**Trypanosoma cruzi C4B63_252g14 (zinc-finger protein)**

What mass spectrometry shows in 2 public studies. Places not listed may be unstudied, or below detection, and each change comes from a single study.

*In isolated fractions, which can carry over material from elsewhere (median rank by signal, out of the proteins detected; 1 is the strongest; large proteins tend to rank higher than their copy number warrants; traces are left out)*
  cultured cells, soluble fraction; no. 210 of 2000 (1 study)

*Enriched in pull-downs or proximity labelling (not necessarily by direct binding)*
  anti-eIF4E4 IP vs control IgG IP, nutritional stress — immunoprecipitates from Trypanosoma cruzi Dm28c epimastigote lysates — 5x (n=2)
  eIF4E3-GFP pull-down vs GFP alone, nutritional stress — tag pull-downs from Trypanosoma cruzi Dm28c epimastigotes expressing GFP-tagged proteins — 3.2x (n=3)